CdGAPr (GTPase-activating protein CdGAPr), Drosophila melanogaster

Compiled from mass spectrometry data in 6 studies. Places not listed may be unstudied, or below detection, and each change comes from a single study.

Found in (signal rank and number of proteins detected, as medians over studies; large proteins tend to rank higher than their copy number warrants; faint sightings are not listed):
* testis — #1200 of 5700 (1 study)
* prepupa — #3600 of 6900 (1 study)
* head — #4300 of 6200 (2 studies, 3700 to 4900)

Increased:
* Fl(2)d knockdown vs lacZ control knockdown [Drosophila S2R+ cells]: 1.7-fold (n=4)

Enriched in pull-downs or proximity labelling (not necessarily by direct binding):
* MIM-Emerald pull-down vs yw control pull-down [anti-GFP pull-downs from salivary glands of third instar Drosophila melanogaster larvae]: 3.7-fold (n=4)